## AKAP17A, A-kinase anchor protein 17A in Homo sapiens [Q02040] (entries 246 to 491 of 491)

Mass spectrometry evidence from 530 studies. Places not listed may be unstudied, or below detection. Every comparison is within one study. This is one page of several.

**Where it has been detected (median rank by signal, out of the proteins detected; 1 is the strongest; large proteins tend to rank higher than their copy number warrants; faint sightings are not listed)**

  mobilized peripheral blood CD34+ cells | no. 4100 of 8300 (1 study)
  SK-N-BE(2) cells | no. 3300 of 5600 (1 study)
  tumor | no. 3500 of 6200 (1 study)
  A549-hACE2 cells (Homo sapiens with Severe acute respiratory syndrome coronavirus 2) | no. 3700 of 6700 (1 study)
  KMS-34 cells | no. 3100 of 4700 (1 study)
  Caco-2 cells | no. 3800 of 7100 (2 studies, 3600 to 4000)
  U2OS cells | no. 3900 of 7500 (8 studies, middle half 3200 to 4300)
  bronchial epithelial cells | no. 3400 of 5500 (1 study)
  A549-hACE2 cells | no. 3700 of 6700 (1 study)
  midbrain organoids | no. 3600 of 6300 (1 study)
  Panc-1 cells | no. 4000 of 7800 (3 studies, 980 to 4600)
  HCT116 cells | no. 3700 of 6700 (15 studies, middle half 3300 to 4000)
  RCC4 cells | no. 3600 of 6300 (1 study)
  LM3 cells | no. 3300 of 5300 (1 study)
  LX-2 cells | no. 4000 of 7300 (2 studies, 2800 to 5100)
  CD4+CCR6- T cells | no. 3300 of 5000 (1 study)
  LP-1 cells | no. 4200 of 8100 (1 study)
  SK-MEL-2 cells | no. 3800 of 6600 (1 study)
  cultured breast cell line | no. 3900 of 6900 (1 study)
  QBI-293 cells | no. 3900 of 7000 (1 study)
  lung adenocarcinoma cells | no. 3900 of 7100 (2 studies, 2100 to 5800)
  enteroids | no. 3700 of 6300 (1 study)
  naive T cells | no. 3400 of 5400 (1 study)
  LNCaP cells | no. 3800 of 6600 (3 studies, 3200 to 5300)
  germinal vesicle oocytes | no. 3700 of 6000 (1 study)
  NCI-H660 cells | no. 4600 of 9500 (1 study)
  pancreatic neuroendocrine neoplasm | no. 3900 of 7000 (1 study)
  BE(2)-C cells | no. 4100 of 7400 (1 study)
  iPSC-derived neurons | no. 4100 of 7500 (4 studies, 2400 to 5400)
  LM2 cells | no. 4100 of 7400 (1 study)
  aortic endothelial cells | no. 4400 of 8600 (1 study)
  memory T cells | no. 3500 of 5500 (1 study)
  THP-1 macrophages | no. 3600 of 5600 (3 studies, 1700 to 3700)
  stem cell-derived cerebral organoids | no. 3600 of 5600 (1 study)
  K029A cells | no. 3900 of 6600 (1 study)
  LS180 cells | no. 5000 of 11000 (1 study)
  T2 cells | no. 3300 of 4700 (1 study)
  leukemic stem/progenitor cells | no. 4300 of 7800 (1 study)
  Hep3B2.1-7 cells | no. 3900 of 6600 (1 study)
  SKOV3-IP1 cells | no. 3800 of 6300 (1 study)
  HEK293 Flp-In cells | no. 4400 of 8400 (1 study)
  T24 cells | no. 4300 of 7700 (2 studies, 3900 to 4600)
  iPSC-derived macrophages | no. 3500 of 5300 (1 study)
  fibroblasts (Homo sapiens with human cytomegalovirus) | no. 3900 of 6600 (1 study)
  iPSC-derived midbrain progenitor cells | no. 4000 of 6700 (1 study)
  keratinocytes | no. 3400 of 4900 (1 study)
  A549 cells (Homo sapiens with Influenza B virus) | no. 3600 of 5300 (1 study)
  NT2-D1 cells | no. 3500 of 5000 (1 study)
  placenta barrier model | no. 4100 of 7000 (1 study)
  prefrontal cortex | no. 4500 of 8500 (1 study)
  hESC-derived organoids | no. 4200 of 7200 (1 study)
  Calu-3 cells (Homo sapiens with Severe acute respiratory syndrome coronavirus 2) | no. 4200 of 7400 (2 studies, 4000 to 4500)
  kidney endothelial cells | no. 4600 of 8500 (1 study)
  A549 cells (Homo sapiens with Simian adenovirus Y25 with Severe acute respiratory syndrome coronavirus 2) | no. 4000 of 6400 (1 study)
  valve interstitial cells | no. 4300 of 7600 (1 study)
  JeKo-1 cells | no. 3700 of 5500 (1 study)
  brain endothelial cells | no. 4600 of 8500 (1 study)
  brain microvascular endothelial cells | no. 4000 of 6500 (2 studies, 3300 to 4700)
  MRC-5 cells (Homo sapiens with Simian adenovirus Y25 with Severe acute respiratory syndrome coronavirus 2) | no. 3800 of 5900 (1 study)
  lung endothelial cells | no. 4600 of 8500 (1 study)
  bronchial epithelial cells (Homo sapiens with Severe acute respiratory syndrome-related coronavirus) | no. 3700 of 5400 (1 study)
  peripheral blood leukemia cells | no. 3800 of 5600 (2 studies, 3600 to 4000)
  Ishikawa cells | no. 4200 of 6800 (1 study)
  colorectal cancer organoids | no. 4000 of 6300 (2 studies, 3800 to 4300)
  lung | no. 5000 of 9800 (2 studies, 4500 to 5600)
  1321N1 cells | no. 5300 of 11000 (1 study)
  cortical organoids | no. 4000 of 6100 (1 study)
  blood outgrowth endothelial cells | no. 4700 of 8300 (1 study)
  head and neck squamous cell carcinoma tumor | no. 4900 of 9200 (1 study)
  MCF7 and T47D cells | no. 4400 of 7400 (1 study)
  liver sinusoidal endothelial cells | no. 4300 of 6800 (1 study)
  MRC-5 cells | no. 4000 of 5900 (1 study)
  prostate cancer organoids | no. 4400 of 7100 (1 study)
  KM12L4a cells | no. 3900 of 5600 (1 study)
  BT-474 cells | no. 4100 of 6100 (3 studies, 2400 to 4100)
  granulosa cells | no. 4000 of 5700 (1 study)
  peripheral blood mononuclear cells | no. 4100 of 5900 (3 studies, 2800 to 4500)
  ovarian clear cell carcinoma cells | no. 4200 of 6100 (1 study)
  gastric cancer cell lines | no. 4600 of 7500 (1 study)
  HaCaT cells | no. 4900 of 8400 (3 studies, 2600 to 5800)
  MEL202 R625G-DEG cells | no. 4800 of 7900 (1 study)
  MelJuSo cells | no. 4400 of 6700 (1 study)
  ovarian tumor | no. 4900 of 8100 (2 studies, 4300 to 5500)
  liver endothelial cells | no. 5000 of 8400 (1 study)
  osteosarcoma cells | no. 4600 of 7100 (1 study)
  cardiac endothelial cells | no. 5000 of 8400 (1 study)
  OPM-2 cells | no. 4900 of 8100 (1 study)
  metastatic pancreatic ductal adenocarcinoma tumor | no. 4600 of 7000 (1 study)
  pericytes | no. 4400 of 6500 (1 study)
  bone marrow mesenchymal stem cells | no. 4600 of 7100 (1 study)
  PC-3 cells | no. 5000 of 8300 (2 studies, 4900 to 5100)
  MD55A3 cells | no. 4900 of 7700 (1 study)
  A-498 cells | no. 4900 of 7400 (1 study)
  giant cell tumor of bone cells | no. 4700 of 7000 (1 study)
  MDA-MB-468 cells | no. 4600 of 6700 (3 studies, 2700 to 5400)
  H441 cells | no. 5100 of 7600 (1 study)
  retinal pigment epithelium | no. 5000 of 7100 (1 study)
  SNU-C5 cells (Homo sapiens with Escherichia coli) | no. 6400 of 9100 (1 study)

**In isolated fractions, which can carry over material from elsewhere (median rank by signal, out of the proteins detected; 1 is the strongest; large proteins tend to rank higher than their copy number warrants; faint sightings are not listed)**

  HEK293T cells, microsomes | no. 700 of 5600 (1 study)
  HEK293F cells, nucleus | no. 700 of 5100 (1 study)
  keratinocytes, culture medium | no. 340 of 1200 (1 study)
  HEK293 cells, polysome fractions 11-20 | no. 500 of 2300 (1 study)
  HAP1 cells, nucleus | no. 530 of 2400 (1 study)
  naive pluripotent stem cells, chromatin | no. 920 of 5600 (1 study)
  HEK293 cells, chromatin | no. 900 of 4500 (1 study)
  RPE1 cells, chromatin | no. 1100 of 4600 (1 study)
  fibroblasts, nucleus (Homo sapiens with Murine respirovirus) | no. 1700 of 6600 (1 study)
  fibroblasts, nucleus | no. 1700 of 6600 (1 study)
  engineered vascular tissue, ECM-enriched extract (guanidine) | no. 2300 of 7800 (1 study)

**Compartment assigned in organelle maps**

  nucleus | U2OS cells, NCI-H1975 cells, NCI-H2009 cells, NCI-H727 cells, Flp-In 293 cells, HEK293 cells, SGBS preadipocytes, THP-1 cells, CFBE41o- cells

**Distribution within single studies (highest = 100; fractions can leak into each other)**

  MDA-MB-157 cells 100, CAL-51 cells 75, MCF7 cells 75, T47D cells 70, down to HCC38 cells 33
  MDA-MB-453 cells 100, HCC1937 cells 87, SUM185PE cells 67, HCC2157 cells 55, down to BT-549 cells 36
  KG-1 cells 100, RS4;11 cells 86, SKM-1 cells 78, KG-1a cells 71, down to SET-2 cells 19
  RPMI-7951 cells 100, G-361 cells 68, SK-MEL-3 cells 64, SH-4 cells 35, down to A375 cells 22
  induced pluripotent stem cells 100, iPSC-derived endothelial cells 16, HUVEC 12
  HEK293T cells 100, HCT116 cells 80, RPE1 cells 61, U2OS cells 52
  SNU-182 cells 100, Huh7 cells 42, SNU-387 cells 38, PH5CH hepatocytes 37, down to HuH-1 cells 7
  NCI-H2030 cells 100, BLM cells 58, Jurkat cells 57, SK-MEL-2 cells 53, down to MCF7 cells 38
  SNU-182 cells 100, Huh7 cells 42, SNU-387 cells 37, PH5CH cells 37, down to HuH-1 cells 7
  fractions of neural stem cells: nucleus 100, whole 38, cytosol 18
  MOLM-16 cells 100, K562 cells 100, NOMO-1 cells 49
  fractions of HEK293T cells: microsomes 100, SEC61b-positive ER membrane vesicles 46, whole 45

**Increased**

  22Rv1 prostate cancer cells vs benign RWPE-1 cells, both in MEM, in human 22Rv1 prostate cancer cells vs human RWPE-1 benign prostate epithelial cells: 2.1× (n=3)
  ITM2B knockdown vs control, in migrasomes purified from human 786-O renal carcinoma cells: 1.6× (n=3)
  NS1 G184R vs NS1 G184 virus (dsRNA-binding mutant, F103/M106 background), in human A549 cells: 2× (n=6)
  3D culture vs 2D culture, in human C3A hepatocellular carcinoma cells: 2.1× (n=3)
  cysteine vs untreated, in human cultured cells: 1.8× (n=3)
  hypoxia (1% O2, 1 week) vs normoxia (21% O2), in human HEK293 wild-type cells: 1.6× (n=3)
  chronic heat stress 39 °C for 4 days vs 37 °C, wild type, in human HEK293T cells: 1.6× (n=3)
  chronic heat stress 39 °C for 4 days vs 37 °C, Hsp90α knockout, in human HEK293T cells: 1.6× (n=3)
  chronic heat stress 39 °C for 4 days vs 37 °C, Hsp90β knockout, in human HEK293T cells: 1.6× (n=3)
  cPDS vs untreated, in human HEK293T cells: 1.7× (n=5)
  HCMV infection (72 h) vs mock, in wild-type cells, in human HFF-1 foreskin fibroblasts: 1.8× (n=4)
  day 5 vs day 3 of doxycycline-induced NGN3 differentiation, in human NGN3-inducible iPSC-derived neurons (NGN3m line) differentiated in culture: 2.2× (n=3)
  day 4 of differentiation vs day 0 iPSCs, in human Ff-I01 iPSCs differentiated into hepatocyte-like cells in 2D culture: 1.7× (n=2)
  day 7 of differentiation vs day 0 iPSCs, in human Ff-I01 iPSCs differentiated into hepatocyte-like cells in 2D culture: 2.5× (n=3)
  day 9 of differentiation vs day 0 iPSCs, in human Ff-I01 iPSCs differentiated into hepatocyte-like cells in 2D culture: 1.8× (n=3)
  day 11 of differentiation vs day 0 iPSCs, in human Ff-I01 iPSCs differentiated into hepatocyte-like cells in 2D culture: 1.7× (n=3); this study has 2 more such comparisons
  10-fold excess cysteine vs complete medium (24 h), in human K562 cells: 1.7× (n=4)
  LNCaP prostate cancer cells vs benign RWPE-1 cells, both in MEM, in human LNCaP prostate cancer cells vs human RWPE-1 benign prostate epithelial cells: 1.6× (n=3)
  CD44 siRNA knockdown vs control, in human MDA-MB-468 breast cancer cells: 1.4× (n=3)
  5 uM brequinar (7 days) vs DMSO, in human PaTu-8902 pancreatic cancer cells: 1.4× (n=3)
  differentiated vs undifferentiated, wild type, in human SH-SY5Y neuroblastoma cells: 1.7× (n=3)
  retinoic acid then retinoic acid plus TPA in 10% FBS for 6 days vs undifferentiated, in human SH-SY5Y neuroblastoma cells: 1.6× (n=3)
  hypoxia vs normoxia, both at pH 6.4, in human SW1222 colorectal cancer cells: 1.7× (n=3)
  DON vs untreated, in human U1 promonocytic cells latently infected with HIV-1: 1.4× (n=3)
  DON plus prostratin vs untreated, in human U1 promonocytic cells latently infected with HIV-1: 1.4× (n=3)

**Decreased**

  osteogenic induction for 14 days vs growth medium (day 0), mock control cells, in human ASC/TERT1 adipose-derived mesenchymal stem cells carrying an empty vector: 1.7× (n=3)
  24 h after induction vs uninduced, both DMSO vehicle, in chromatin fraction of human BLaER1 cells: 1.6× (n=3)
  SARS-CoV-2 infection (24 h) vs mock, in human Calu-3 cells: 1.3× (n=3)
  day 120 vs day 0 of differentiation, in human cerebral organoids derived from stem cells: 1.4× (n=4)
  cysteine-free medium vs complete medium (24 h), in human HEK293T cells: 2.1× (n=4)
  PSTK knockout vs wild type, both treated with BSO, in human HT-1080 cells: 1.8× (n=5)
  day 1 vs day 0 of neuronal differentiation, in H9 human embryonic stem cells differentiating into induced neurons by NGN2 induction: 1.5× (n=2)
  day 2 vs day 0 of neuronal differentiation, in H9 human embryonic stem cells differentiating into induced neurons by NGN2 induction: 1.6× (n=2)
  day 4 vs day 0 of neuronal differentiation, in H9 human embryonic stem cells differentiating into induced neurons by NGN2 induction: 1.4× (n=2)
  day 8 vs day 0 of neuronal differentiation, in H9 human embryonic stem cells differentiating into induced neurons by NGN2 induction: 1.4× (n=2)
  day 10 vs day 0 of neuronal differentiation, in H9 human embryonic stem cells differentiating into induced neurons by NGN2 induction: 1.4× (n=2)
  iPSC 201B7 vs parental dermal fibroblasts, in human induced pluripotent stem cells 201B7 vs human dermal fibroblasts HDF1388 in culture: 4.2× (n=3)
  day 60 vs day 5 of maturation, cTnC D65A mutant, in human iPSC-derived cardiomyocytes: 3× (n=3)
  iPSC-derived endothelial cells (day 21) vs undifferentiated iPSCs, in human iPSC-derived endothelial cells vs human induced pluripotent stem cells: 5.9× (n=3)
  day 10 of neuronal differentiation vs undifferentiated iPSCs, in human KOLF2.1J iPSCs differentiated into neurons in culture: 1.6× (n=5)
  day 21 of neuronal differentiation vs undifferentiated iPSCs, in human KOLF2.1J iPSCs differentiated into neurons in culture: 1.5× (n=5)
  day 28 of neuronal differentiation vs undifferentiated iPSCs, in human KOLF2.1J iPSCs differentiated into neurons in culture: 1.6× (n=5)
  day 3 vs day 0 of doxycycline-induced NGN3 differentiation, in human NGN3-inducible iPSC-derived neurons (NGN3m line) differentiated in culture: 1.7× (n=3)
  heat shock (0 h recovery) vs mock shock, in NP-40-soluble proteins of human K562 cells: 1.8× (n=3)
  heat shock (1 h recovery) vs mock shock, in NP-40-soluble proteins of human K562 cells: 1.7× (n=3)
  heat shock (2 h recovery) vs mock shock, in NP-40-soluble proteins of human K562 cells: 1.5× (n=3)
  co-culture with neural progenitor cells vs spheroids alone, in human MCF-7 breast cancer cells FACS-sorted from 3D spheroids: 2× (n=4)
  STAU1 knockdown vs control, in human RD embryonal rhabdomyosarcoma cells: 1.7× (n=3)
  48 h after enzymatic dissociation vs undissociated monolayer, in human induced pluripotent stem cell-derived retinal pigment epithelium monolayers: 1.5× (n=3)
  FT671 vs DMSO, undifferentiated, in human SH-SY5Y neuroblastoma cells: 1.8× (n=3)
  2 days after wounding vs 1 day after wounding, in full-thickness skin biopsies from leg wounds of healthy older adults: 2.1× (n=14)
  7 days after wounding vs 1 day after wounding, in full-thickness skin biopsies from leg wounds of healthy older adults: 3× (n=14)
  PMA-differentiated M0 macrophages vs undifferentiated THP-1 monocytes, in PMA-differentiated human THP-1 macrophages vs human THP-1 cells: 1.5× (n=3)
  etoposide-resistant WERI-ETOR vs parental WERI-RB1, in human WERI-RB1 retinoblastoma cells: 1.5× (n=5)

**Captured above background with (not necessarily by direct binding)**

  StcE E447D pull-down vs unenriched lysate, in StcE E447D mucin pull-downs from human Capan-2 pancreatic cancer cell lysate vs human Capan-2 pancreatic cancer cell lysate: 41× (n=3)
  guanidine-extracted ECM-enriched fraction vs tissue lysis buffer soluble fraction, in engineered vascular tissues (fibrin-based 3D hydrogels) from primary human aortic smooth muscle cells, deglycosylated: 5.5× (n=7)
  BirA*-ALKBH5 pull-down vs BirA* alone, in streptavidin BioID pull-downs from human HEK293 T-REx Flp-In cells: 3.4× (n=3)
  METTL3-BirA* (C-terminal) pull-down vs BirA* alone, in streptavidin BioID pull-downs from human HEK293 T-REx Flp-In cells: 2.1× (n=4)
  METTL3-BirA* (C-terminal) pull-down vs NLS-BirA*, in streptavidin BioID pull-downs from human HEK293 T-REx Flp-In cells: 2.2× (n=4)
  BirA-ADAR1 p110 EAA mutant vs BirA-GFP, untreated, in BioID proximity-labeling pull-downs from human Flp-In T-REx 293 cells: quantified only in p110 EAA untreated (n=3)
  BirA-ADAR1 p110 EAA mutant vs BirA-GFP, both interferon alpha 2a treated, in BioID proximity-labeling pull-downs from human Flp-In T-REx 293 cells: quantified only in p110 EAA IFN (n=3)
  BirA-ADAR1 p150 EAA mutant vs BirA-GFP, both interferon alpha 2a treated, in BioID proximity-labeling pull-downs from human Flp-In T-REx 293 cells: quantified only in p150 EAA IFN (n=3)
  anti-IGF2BP3 pull-down vs control IgG, DMSO vehicle, in anti-IGF2BP3 or control IgG immunoprecipitates from human HCT116 cells: quantified only in IGF2BP3 DMSO (n=3)
  full-length RNPS1-TurboID vs NLS-TurboID control, in streptavidin pull-downs of biotinylated proteins from human HEK293 Flp-In T-REx cells expressing FLAG-TurboID constructs: quantified only in RNPS1 full-length (n=4)
  RNPS1 C-terminal deletion-TurboID vs NLS-TurboID control, in streptavidin pull-downs of biotinylated proteins from human HEK293 Flp-In T-REx cells expressing FLAG-TurboID constructs: quantified only in RNPS1 DelC (n=4)
  RNPS1 RRM-TurboID vs NLS-TurboID control, in streptavidin pull-downs of biotinylated proteins from human HEK293 Flp-In T-REx cells expressing FLAG-TurboID constructs: quantified only in RNPS1 RRM (n=4)
  BirA*Flag-tLT330 pull-down vs BirA*Flag alone, in streptavidin pull-downs from human HEK293 cells: 3× (n=3)
  AMP-Rlig1 pull-down vs bead control, unstressed cells, in pull-downs with recombinant AMP-Rlig1 from lysates of human HEK293 Rlig1-knockout cells vs pull-downs with beads alone from lysates of human HEK293 Rlig1-knockout cells: quantified only in AMP-Rlig1 (n=3)
  K57A-Rlig1 pull-down vs bead control, unstressed cells, in pull-downs with recombinant K57A-Rlig1 from lysates of human HEK293 Rlig1-knockout cells vs pull-downs with beads alone from lysates of human HEK293 Rlig1-knockout cells: quantified only in K57A-Rlig1 (n=3)
  K57A-Rlig1 pull-down vs bead control, menadione-treated cells, in pull-downs with recombinant K57A-Rlig1 from lysates of human HEK293 Rlig1-knockout cells vs pull-downs with beads alone from lysates of human HEK293 Rlig1-knockout cells: quantified only in K57A-Rlig1 (n=3)
  GlcNAz labeling vs no GlcNAz, in GlcNAz click-chemistry pull-downs from human HEK293T cells: 4.5× (n=3)
  organic solvent extraction followed by Ti4+-IMAC capture vs total cell lysate, in human 293T cells: 26× (n=3)
  APEX2-SEC13 vs APEX2 alone, in parental cells, in human 293T cells expressing APEX2 alone or APEX2-tagged ER exit site components: quantified only in PAR SEC13 (n=4)
  APEX2-SEC23B vs APEX2 alone, in parental cells, in human 293T cells expressing APEX2 alone or APEX2-tagged ER exit site components: quantified only in PAR SEC23B (n=4)
  APEX2-SEC24A vs APEX2 alone, in parental cells, in human 293T cells expressing APEX2 alone or APEX2-tagged ER exit site components: quantified only in PAR SEC24A (n=4)
  APEX2-SEC31A vs APEX2 alone, in parental cells, in human 293T cells expressing APEX2 alone or APEX2-tagged ER exit site components: quantified only in PAR SEC31A (n=4)
  PSMA4-BirA* pull-down vs BirA* alone, in streptavidin pull-downs from human HEK293T (Flp-In T-REx 293) cells with tetracycline-induced expression of the biotin ligase BirA*, grown with biotin: 4.6× (n=4)
  K1 anti-dsRNA antibody pull-down vs control, after RNase T1 treatment, in anti-dsRNA antibody pull-downs from RNase T1-treated human HEK293T cell lysate: 5× (n=4)
  EV RNA-tagged pull-down vs control, 1 h co-incubation, in RNA-binding protein pull-downs from human Jurkat T cells co-incubated with EVs from RBE cells: 3.4× (n=3)
  EV RNA-tagged pull-down vs control, 3 h co-incubation, in RNA-binding protein pull-downs from human Jurkat T cells co-incubated with EVs from RBE cells: quantified only in EV RNA 3 h (n=3)
  SRSF7-GFP pull-down vs GFP alone, both with DMSO-free untreated cells, in anti-GFP pull-downs from human MDA-MB-231 cells expressing SRSF7-GFP vs anti-GFP pull-downs from human MDA-MB-231 cells expressing GFP: quantified only in SRSF7-GFP DMSO (n=4)
  miniTurbo-mCherry-p62 proximity labelling vs mCherry-p62 without miniTurbo, in streptavidin pull-downs of biotinylated proteins from human RPE1 cells stably expressing mCherry-p62: 2.2× (n=4)
  TurboID-TAp53γ pull-down vs TurboID alone, in streptavidin pull-downs from human U2OS Flp-In T-REx cells expressing TurboID fusions, induced with tetracycline for 24 h: 2.7× (n=3)
  TurboID-Δ133p53β pull-down vs TurboID alone, in streptavidin pull-downs from human U2OS Flp-In T-REx cells expressing TurboID fusions, induced with tetracycline for 24 h: 2.3× (n=3)

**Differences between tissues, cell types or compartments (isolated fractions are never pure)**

  nucleus vs cytosol, resting cells, in Homo sapiens CD4+ T cells: 6.3× higher (n=3)
  fibroblasts vs iPSCs, in Homo sapiens: 1.5× lower (n=3)
  foreskin fibroblasts vs HS980 embryonic stem cells, in Homo sapiens: 1.4× lower (n=3)
  nuclear fraction vs cytoplasmic fraction, in Homo sapiens HEK293F cells: quantified only in nucleus input (n=4)
  microsomes vs cell lysate, in human HEK293T cells expressing cleavable epitope-tagged REEP5: 1.9× higher (n=3)
  microsomes vs cell lysate, in human HEK293T cells expressing cleavable epitope-tagged SEC61b: 2.1× higher (n=3)
  HLE cells vs PH5CH hepatocytes, in Homo sapiens: 3.3× lower (n=3)
  HT-29 cells vs iPSCs, in Homo sapiens: 1.4× lower (n=3)
  HUVECs vs iPSCs, in Homo sapiens: 7.8× lower (n=3)
  nucleus vs whole cell input, in human neural stem cells: 2.4× higher (n=4)
  nucleus vs cytosol, in human neural stem cells: 5.3× higher (n=4)
  RKO cells vs iPSCs, in Homo sapiens: 1.4× lower (n=3)
  skull vs pelvis, in Homo sapiens: 1.7× higher (n=15)

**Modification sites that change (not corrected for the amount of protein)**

  S440 phosphorylation (Q02040): 10% serum (10 min) vs untreated, in human DLD-1 cells: 7.8× higher (n=4)
  S440 phosphorylation (Q02040): 10% serum (10 min) vs untreated, in human HaCaT cells: 6.5× higher (n=4)
  S440 phosphorylation (Q02040): 10% serum (10 min) vs untreated, in human MIA PaCa-2 cells: 4.4× higher (n=4)
  S440 phosphorylation (Q02040): 10% serum (10 min) vs untreated, in human ML-1 cells: 4.8× higher (n=4)
  S444 phosphorylation (Q02040): 30 min anti-IgM stimulation vs unstimulated, both with DMSO solvent, in human BL-2 Burkitt lymphoma cells: 3.8× higher (n=2)
  S499 phosphorylation (Q02040): 4 days vs 0 min of differentiation, in human pluripotent stem cells differentiating into cerebral organoids: 1.6× higher (n=4)
  S537 phosphorylation (Q02040): hypoxia and glucose deprivation vs normoxia and glucose-replete, in human 5637 bladder cancer cells: 1.8× higher (n=3)
  S537 phosphorylation (Q02040): 10% serum (10 min) vs untreated, in human DLD-1 cells: 1.6× lower (n=4)
  S537 phosphorylation (Q02040): calcium ionophore-derived EVs (30 min) vs PBS, in human HMEC-1 microvascular endothelial cells: 2.3× higher (n=3)
  S537 phosphorylation (Q02040): cisplatin for 24 h vs untreated, V5-CT45 cells, in human OVCAR5 ovarian cancer cells: 1.7× lower (n=4)
  S537 phosphorylation (Q02040): USP7 inhibitor (4 h) vs untreated, in human retinal pigment epithelial cells: 1.3× lower (n=2)
  S537 phosphorylation (Q02040): okadaic acid vs untreated, in human retinal pigment epithelial cells: 1.3× lower (n=3)
  S537 phosphorylation (Q02040): DYRK1B-SFB overexpression (doxycycline, 36 h) vs DYRK1B control line, in human RPE1 epithelial cells: 1.5× lower (n=2)
  S537 phosphorylation (Q02040): 2 µM rosiglitazone vs solvent control, in differentiated human SGBS adipocytes at day 12: 5× higher (n=4)
  S537 phosphorylation (Q02040): differentiated adipocytes (solvent) vs preadipocytes, in differentiated human SGBS adipocytes at day 12 vs human SGBS preadipocytes: 9.9× lower (n=4)
  S611 phosphorylation (Q02040): DYRK1B-SFB overexpression (doxycycline, 36 h) vs DYRK1B control line, in human RPE1 epithelial cells: 1.3× lower (n=2)
  S633 phosphorylation (Q02040): okadaic acid vs untreated, in human retinal pigment epithelial cells: 1.3× lower (n=3)
  S638 phosphorylation (Q02040): USP7 inhibitor (4 h) vs untreated, in human retinal pigment epithelial cells: 1.3× lower (n=2)
  S638 phosphorylation (Q02040): okadaic acid vs untreated, in human retinal pigment epithelial cells: 1.3× lower (n=3)
  S638 and/or S640 phosphorylation (Q02040): cisplatin for 24 h vs untreated, V5-CT45 cells, in human OVCAR5 ovarian cancer cells: 8.2× higher (n=4)
  S640 phosphorylation (Q02040): MRTX1257 (72 h) vs DMSO, in human NCI-H358 lung cancer cells: 2.5× higher (n=4)
  S640 phosphorylation (Q02040): MRTX1257 (24 h) vs DMSO, in human MIA PaCa-2 pancreatic cancer cells: 2.9× higher (n=4)
  S640 phosphorylation (Q02040): USP7 inhibitor (4 h) vs untreated, in human retinal pigment epithelial cells: 1.3× lower (n=2)
  S640 phosphorylation (Q02040): okadaic acid vs untreated, in human retinal pigment epithelial cells: 1.4× lower (n=3)
  S640 phosphorylation (Q02040): MRTX1257 (24 h) vs DMSO, in human SW837 colorectal cancer cells: 1.7× higher (n=4)
  S640 phosphorylation (Q02040): MRTX1257 (72 h) vs DMSO, in human SW837 colorectal cancer cells: 2.4× higher (n=4)
  T644 phosphorylation (Q02040): okadaic acid vs untreated, in human retinal pigment epithelial cells: 1.3× lower (n=3)